Caenorhabditis elegans ubql-1 (Ubiquilin)

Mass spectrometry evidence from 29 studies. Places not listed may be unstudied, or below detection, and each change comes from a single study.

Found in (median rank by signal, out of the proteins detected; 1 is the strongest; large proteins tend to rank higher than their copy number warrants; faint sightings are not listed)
  whole worm: rank 440 of 1400 (1 study)
  embryo: rank 510 of 1900 (1 study)
  whole body: rank 850 of 5100 (7 studies, 390 to 2600)
  young adult: rank 920 of 4900 (3 studies, 710 to 1200)
  whole organism: rank 930 of 3800 (7 studies, 190 to 2400)
  whole animal: rank 1100 of 4700 (4 studies, 660 to 2300)
  L4 larva: rank 1100 of 3800 (2 studies, 700 to 1500)
  larva: rank 1200 of 3300 (1 study)
  adult worm: rank 930 of 2100 (1 study)
  intestine: rank 1100 of 2100 (1 study)
  dauer larva: rank 1400 of 3100 (1 study)
  gravid adult: rank 1500 of 3400 (1 study)
  gonad: rank 1400 of 2500 (1 study)

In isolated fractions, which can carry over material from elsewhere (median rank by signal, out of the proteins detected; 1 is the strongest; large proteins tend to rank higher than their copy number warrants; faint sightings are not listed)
  whole-animal lysate, soluble fraction: rank 640 of 4000 (1 study)
  L4 larva, mitochondria: rank 1500 of 5900 (1 study)

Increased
  day 5 vs day 1 of adulthood, wild type, in whole adult C. elegans worms: 1.5x (n=4)

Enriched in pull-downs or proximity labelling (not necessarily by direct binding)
  GCN-1 pull-down vs N2 control, in GFP-Trap pull-downs from Caenorhabditis elegans: quantified only in GCN-1 IP (n=3)

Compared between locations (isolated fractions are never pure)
  gonad vs intestine, single-worm tissue, in Caenorhabditis elegans: 2.4x lower (n=6)